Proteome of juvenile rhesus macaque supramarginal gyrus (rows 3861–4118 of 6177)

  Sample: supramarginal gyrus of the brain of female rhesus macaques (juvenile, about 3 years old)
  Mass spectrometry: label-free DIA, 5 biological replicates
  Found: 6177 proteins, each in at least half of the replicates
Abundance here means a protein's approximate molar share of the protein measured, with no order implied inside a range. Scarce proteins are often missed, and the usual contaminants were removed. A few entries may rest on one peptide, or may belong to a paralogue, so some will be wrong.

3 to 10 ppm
  A0A0H4LJN0 – Immunglobulin light chain variable region
  A0A1D5Q082
  A0A1D5Q1W7
  A0A1D5Q539
  A0A1D5Q566
  A0A1D5Q6L7
  A0A1D5Q761
  A0A1D5Q7W8
  A0A1D5QAG0
  A0A1D5QBE1
  A0A1D5QCP1
  A0A1D5QD02
  A0A1D5QHF6
  A0A1D5QII9
  A0A1D5QJN3
  A0A1D5QKC3
  A0A1D5QKP8
  A0A1D5QMX0
  A0A1D5QNU0
  A0A1D5QR76
  A0A1D5QTZ1
  A0A1D5QVR9
  A0A1D5R0S2
  A0A1D5R120
  A0A1D5R1Z9
  A0A1D5R5K7
  A0A1D5R996
  A0A1D5R9A7
  A0A1D5RAG9
  A0A1D5RDG2
  ABCF2 – ATP binding cassette subfamily F member 2 [F7H1X2]
  ABCG2 – Broad substrate specificity ATP-binding cassette transporter ABCG2 [F7F1T2]
  ABLIM3 – Actin binding LIM protein family member 3 [H9EPC9]
  ADCY9 – Adenylate cyclase type 9 [A0A1D5QCT5]
  ADI1 – Acireductone dioxygenase [F6QS54]
  ANKRD29 – Ankyrin repeat domain 29 [F6WGY8]
  APLP2 – Amyloid beta precursor like protein 2 [A0A1D5Q110]
  ARHGEF4 – Rho guanine nucleotide exchange factor 4 isoform a [H9EX41]
  ASNS – Asparagine synthetase [glutamine-hydrolyzing] [H9EVX5]
  ASS1 – Argininosuccinate synthase [H9ESN2]
  ATG9A – Autophagy-related protein 9 [F6QR66]
  ATP8A2 – Phospholipid-transporting ATPase [H9F9M3]
  ATRN – Attractin [F6X848]
  ATXN2 – Ataxin-2 [H9F864]
  BABAM2 – BRISC and BRCA1-A complex member 2 [F7BAG5]
  BMERB1 – BMERB domain containing 1 [F7HFV2]
  BPNT2 – Golgi-resident adenosine 3',5'-bisphosphate 3'-phosphatase [F7FZ79]
  C12H2orf69 – Chromosome 12 C2orf69 homolog [A0A1D5QD40]
  CA11 – Carbonic anhydrase-related protein 11 [F6XJ15]
  CCAR1 – Cell division cycle and apoptosis regulator protein 1 [F6TNW6]
  CCSAP – Centriole, cilia and spindle associated protein [F7F8Q3]
  CDK14 – Cyclin-dependent kinase 14 [F6R2M2]
  CDK16 – cyclin-dependent kinase [A0A1D5RCY0]
  CDK18 – cyclin-dependent kinase [F6Z598]
  CDKN1B – Cyclin-dependent kinase inhibitor 1B [A0A1D5RC88]
  CENPV – Centromere protein V [H9Z660]
  CFAP20 – Cilia and flagella associated protein 20 [F7BVN4]
  CFAP36 – Cilia- and flagella-associated protein 36 [F6ZYI0]
  CLEC16A – C-type lectin domain containing 16A [A0A1D5RF57]
  CNOT11 – CCR4-NOT transcription complex subunit 11 [F6RQB9]
  COMMD10 – COMM domain containing 10 [G7MVK8]
  COMMD2 – COMM domain containing 2 [F6XXB1]
  COMMD9 – COMM domain containing 9 [A0A1D5QYI2]
  COPE – Coatomer subunit epsilon [A0A1D5QQ24]
  CORO7 – Coronin [H9FZS4]
  CPT2 – Carnitine O-palmitoyltransferase 2, mitochondrial [F6SJN6]
  CSK – Tyrosine-protein kinase [F7GRP2]
  CSTF2 – Cleavage stimulation factor subunit 2 [A0A1D5QUW9]
  CYTH2 – Cytohesin-2 [F7GGR0]
  DAG1 – Dystroglycan 1 [F6RU72]
  DAPK3 – non-specific serine/threonine protein kinase [A0A1D5QUH7]
  DCN – Decorin [F6PRM5]
  DENND4B – DENN domain containing 4B [F7AMV6]
  DKC1 – H/ACA ribonucleoprotein complex subunit DKC1 [A0A1D5REQ8]
  DUSP23 – Dual specificity protein phosphatase 23 [F7HEX0]
  EFL1 – Elongation factor like GTPase 1 [F7ECF1]
  EGK_00358 – Leucine zipper protein 1 [G7MHG4]
  EGK_02462 – Endoplasmic reticulum-Golgi intermediate compartment protein [G7N4Z1]
  EGK_03092 – Phosphomannomutase [G7N3Z3]
  EGK_04237 – non-specific serine/threonine protein kinase [G7N5R6]
  EGK_05469 – Mannosyl-oligosaccharide glucosidase [G7NAE3]
  EGK_05886 – 7-dehydrocholesterol reductase [G7NBN3]
  EGK_06064 – 1-phosphatidylinositol 4,5-bisphosphate phosphodiesterase [G7NCJ0]
  EGK_08123 – Neuroligin-2 [G7NIF0]
  EGK_11809 – Histidine-rich glycoprotein [G7MJ28]
  EGK_15030 – Muscular LMNA interacting protein [G7MPM4]
  EGK_17680 – Secretory carrier-associated membrane protein [G7MYC4]
  EGK_18195 – DDHD domain-containing protein [G7MXX6]
  EGK_18289 – Protein farnesyltransferase subunit beta [G7MYA9]
  EGK_20532 – Protein FAM120C [G7NRH8]
  EIF4E2 – Eukaryotic translation initiation factor 4E type 2 [F7H359]
  ELMO1 – Engulfment and cell motility 1 [F7DM33]
  ELMO2 – Engulfment and cell motility 2 [F7FUN1]
  ELP1 – Elongator complex protein 1 [F6TAF3]
  EMB – Embigin [A0A1D5R9D5]
  EPHB6 – Ephrin type-B receptor 6 [F7GJU4]
  ERC1 – ELKS/RAB6-interacting/CAST family member 1 [A0A1D5QGS9]
  F6Q7J4
  F6VZ47
  F6W1N3
  F6W2W2
  F6W9H1
  F6WIE8
  F6Z2X9
  F6ZGN9
  F7AL21
  F7C0H2
  F7CVA5
  F7FRI0
  F7GC57
  F7GQR6
  F7GUN0
  F7H4K6
  F7HET5
  FAM117B – Family with sequence similarity 117 member B [F7H8Y5]
  FAM120B – Constitutive coactivator of peroxisome proliferator-activated receptor gamma [A0A1D5QFK4]
  FAM184A – Family with sequence similarity 184 member A [F6YY37]
  FAM234B – Family with sequence similarity 234 member B [F6UQ54]
  FLNB – Filamin B [F6YS66]
  FMR1 – Fragile X messenger ribonucleoprotein 1 [F7AGH5]
  FN1 – Fibronectin [F7FHW4]
  FOLH1B – glutamate carboxypeptidase II [F7FA05]
  G7MIC8
  G7NC63
  GBA – Glucosylceramidase [H9FSU9]
  GFRA2 – GDNF family receptor alpha-2 [I2CTQ6]
  GLRX2 – Glutaredoxin-2, mitochondrial [F7FML4]
  GLYR1 – Cytokine-like nuclear factor N-PAC [F6RYZ5]
  GMDS – GDP-mannose 4,6 dehydratase [F6W0W9]
  GNAL – Guanine nucleotide-binding protein G(olf) subunit alpha [H9FT54]
  GNG8 – Guanine nucleotide-binding protein subunit gamma [F7ES96]
  GNPDA2 – Glucosamine-6-phosphate isomerase [H9ENJ8]
  GOSR1 – Golgi SNAP receptor complex member 1 [A0A1D5Q2U8]
  GRAMD1A – GRAM domain containing 1A [A0A1D5QJH7]
  GRID1 – Glutamate receptor [F7HBB4]
  H9EP75
  H9FPF5
  H9FQ30
  H9Z3K0
  HACE1 – E3 ubiquitin-protein ligase HACE1 [F7GTN4]
  HECTD3 – E3 ubiquitin-protein ligase HECTD3 [F7HR90]
  HIP1R – Huntingtin-interacting protein 1-related protein [F6VW84]
  HMGB3 – High mobility group protein B3 [F6TE46]
  HTATSF1 – 17S U2 SnRNP complex component HTATSF1 [F7HDT6]
  ILDR2 – Immunoglobulin like domain containing receptor 2 [A0A1D5QTG4]
  IQCG – IQ motif containing G [A0A1D5Q483]
  KCNJ3 – G protein-activated inward rectifier potassium channel 1 [F7ERG6]
  KCNJ6 – G protein-activated inward rectifier potassium channel 2 [F7DHW8]
  KIAA0930 – KIAA0930 [A0A1D5QAU6]
  LACTB – Serine beta-lactamase-like protein LACTB, mitochondrial [F7EXQ6]
  LCLAT1 – Lysocardiolipin acyltransferase 1 [F6QWR0]
  LOC716161 – Protein SCO2 homolog, mitochondrial [F7GLL9]
  LRPAP1 – LDL receptor related protein associated protein 1 [F7DRI7]
  LRRTM1 – Leucine rich repeat transmembrane neuronal 1 [F7A9X3]
  LRRTM2 – Leucine rich repeat transmembrane neuronal 2 [H9FSQ7]
  LXN – Latexin [F7C1T0]
  LZTS1 – F37/esophageal cancer-related gene-coding leucine-zipper [F6U331]
  MAP3K12 – Mitogen-activated protein kinase kinase kinase 12 [F7HKE5]
  MARK4 – non-specific serine/threonine protein kinase [F6ZYB5]
  MCAM – Cell surface glycoprotein MUC18 [A0A1D5Q716]
  MCUR1 – Mitochondrial calcium uniporter regulator 1 [F6Y5J0]
  MEAK7 – MTOR-associated protein MEAK7 [F6YCU1]
  MEF2C – Myocyte enhancer factor 2C [G7MV83]
  MEF2D – Myocyte enhancer factor 2D [F6VKY1]
  MINDY3 – Ubiquitin carboxyl-terminal hydrolase MINDY [F7GVK3]
  MLIP – Muscular LMNA interacting protein [A0A1D5RE38]
  MROH1 – Maestro heat like repeat family member 1 [A0A1D5RAA9]
  MRPL39 – Large ribosomal subunit protein mL39 [F6WBD3]
  MRPL40 – Large ribosomal subunit protein mL40 [F7GN40]
  MRPL46 – Large ribosomal subunit protein mL46 [F7GG54]
  MRPL47 – Large ribosomal subunit protein uL29m [F6ZQ94]
  MRPS15 – Small ribosomal subunit protein uS15m [F6TU46]
  MRPS6 – Small ribosomal subunit protein bS6m [H9FYL5]
  MTMR6 – Myotubularin related protein 6 [F6XZI9]
  MVB12B – Multivesicular body subunit 12B [A0A1D5Q296]
  MVK – Mevalonate kinase [F6UC44]
  NACAD – NAC alpha domain containing [A0A1D5QZG9]
  NACC1 – Nucleus accumbens associated 1 [H9EU72]
  NAV1 – Neuron navigator 1 [A0A1D5QAQ3]
  NGLY1 – Peptide-N(4)-(N-acetyl-beta-glucosaminyl)asparagine amidase [F6WC45]
  NTMT1 – N-terminal Xaa-Pro-Lys N-methyltransferase 1 [F7HMB4]
  NUP43 – Nucleoporin 43 [F6WYI5]
  NUP50 – Nuclear pore complex protein Nup50 [F6YDF5]
  NYAP1 – Neuronal tyrosine phosphorylated phosphoinositide-3-kinase adaptor 1 [F7BNZ1]
  OGN – Mimecan [F6TE11]
  PAG1 – Phosphoprotein membrane anchor with glycosphingolipid microdomains 1 [F7EDD7]
  PAK5 – non-specific serine/threonine protein kinase [F7FKL1]
  PCDH19 – Protocadherin-19 [F6USP1]
  PDE4B – Phosphodiesterase [F6QKH9]
  PDXDC1 – Pyridoxal-dependent decarboxylase domain-containing protein 1 [A0A1D5Q336]
  PDZD11 – PDZ domain-containing protein 11 [G7NRU3]
  PFKFB2 – 6-phosphofructo-2-kinase/fructose-2,6-bisphosphatase 2 [F6XIF5]
  PGM3 – Phosphoacetylglucosamine mutase [F7FDZ2]
  PI4K2A – Phosphatidylinositol 4-kinase type 2 [A0A1D5QJT5]
  PIP5KL1 – Phosphatidylinositol 4-phosphate 5-kinase-like protein 1 [F6W075]
  PLEKHB1 – Pleckstrin homology domain containing B1 [A0A1D5Q1E7]
  PLG – Plasminogen [F7CC91]
  PON2 – Paraoxonase [F7H7I7]
  PPP1R16B – Protein phosphatase 1 regulatory inhibitor subunit 16B [G7N4U8]
  PREX1 – Phosphatidylinositol 3,4,5-trisphosphate-dependent Rac exchanger 1 protein [F6WVV6]
  PRKAG1 – 5'-AMP-activated protein kinase subunit gamma-1 [A0A1D5QVK6]
  PRUNE2 – Protein prune homolog 2 [A0A1D5QMC1]
  PTBP1 – Polypyrimidine tract-binding protein 1 [A0A1D5Q2N4]
  PTPRN – Protein tyrosine phosphatase receptor type N [A0A1D5QWB2]
  QRSL1 – Glutamyl-tRNA(Gln) amidotransferase subunit A, mitochondrial [F7HTV5]
  RABEPK – Rab9 effector protein with kelch motifs [F6U1D0]
  RAD21 – RAD21 cohesin complex component [F6UCA9]
  RAPH1 – Ras association (RalGDS/AF-6) and pleckstrin homology domains 1 [A0A1D5RG51]
  RASA1 – Ras GTPase-activating protein 1 [A0A1D5QSU8]
  RBM22 – Pre-mRNA-splicing factor RBM22 [A0A1D5RB86]
  RFK – Riboflavin kinase [H9FWQ6]
  RNF11 – RING finger protein 11 [F7H8S3]
  SAT2 – Spermidine/spermine N1-acetyltransferase family member 2 [A0A1D5QQY9]
  SEC11C – Signal peptidase complex catalytic subunit SEC11 [A0A1D5RIY6]
  SEC24A – SEC24 homolog A, COPII coat complex component [F7C397]
  SESTD1 – SEC14 domain and spectrin repeat-containing protein 1 [F7CB80]
  SGSM1 – Small G protein signaling modulator 1 [A0A1D5QPQ9]
  SIK3 – Serine/threonine-protein kinase SIK3 [A0A1D5RIF2]
  SLC12A6 – Solute carrier family 12 member 6 [F6VTM4]
  SLC25A18 – Mitochondrial glutamate carrier 2 [F6S3D9]
  SLC7A14 – Putative cationic amino acid transporter [F6RYL9]
  SMARCC2 – SWI/SNF related, matrix associated, actin dependent regulator of chromatin subfamily c member 2 [A0A1D5RIN8]
  SMDT1 – Essential MCU regulator, mitochondrial [F7H5N7]
  SMU1 – WD40 repeat-containing protein SMU1 [F6WPA8]
  SMYD3 – Histone-lysine N-methyltransferase SMYD3 [H9ETM0]
  SNTB2 – Beta-2-syntrophin [H9FLV0]
  SNW1 – SNW domain-containing protein 1 [F7GT85]
  SORBS3 – Vinexin [F7BB11]
  SPARC – SPARC [G7MVP0]
  SPECC1 – Sperm antigen with calponin homology and coiled-coil domains 1 [F6YFR0]
  SPRED1 – Sprouty related EVH1 domain containing 1 [E2GMY6]
  SRP72 – Signal recognition particle 72 [A0A1D5Q902]
  STARD7 – StAR-related lipid transfer protein 7, mitochondrial [F7DID6]
  STAU2 – Double-stranded RNA-binding protein Staufen homolog 2 [A0A1D5QGN8]
  STK25 – non-specific serine/threonine protein kinase [A0A1D5Q1Q1]
  STRADA – STE20-related kinase adapter protein alpha [A0A1D5QYD1]
  TAOK2 – Serine/threonine-protein kinase TAO2 [F6UD24]
  TBCEL – Tubulin-specific chaperone cofactor E-like protein [F7HAJ3]
  TECPR2 – Tectonin beta-propeller repeat containing 2 [A0A1D5QL40]
  TENM2 – Teneurin-2 [A0A1D5Q664]
  TMEM167A – Protein kish [F6UX17]
  TOMM40L – Translocase of outer mitochondrial membrane 40 like [F6TJ53]
  TRAPPC9 – Trafficking protein particle complex subunit 9 [A0A1D5QZJ0]
  TSC1 – TSC complex subunit 1 [F6Y6G0]
  TSPYL5 – Testis-specific Y-encoded-like protein 5 [H9G137]
  UBE2E1 – E2 ubiquitin-conjugating enzyme [A0A1D5QN96]
  UBE2Q2 – F-box only protein 22 isoform a [H9FSU2]
  UBLCP1 – Ubiquitin-like domain-containing CTD phosphatase 1 [F6VI02]
  UCK1 – Uridine-cytidine kinase [A0A1D5R0F2]
  USP10 – Kelch-like protein 36 [F6WWU4]
  UVRAG – UV radiation resistance associated [F7HJI8]
  VPS26C – Vacuolar protein sorting-associated protein 26C [G7MMS9]
  VPS39 – VPS39 subunit of HOPS complex [A0A1D5QWT3]
  WBP11 – WW domain-binding protein 11 [F6S9X4]
  WLS – Wnt ligand secretion mediator [F6W7D4]
  XPOT – Exportin-T [F7DBX8]
  ZBTB4 – Zinc finger and BTB domain-containing protein 4 [G7NIF6]
  ZPR1 – Zinc finger protein ZPR1 [F6WX57]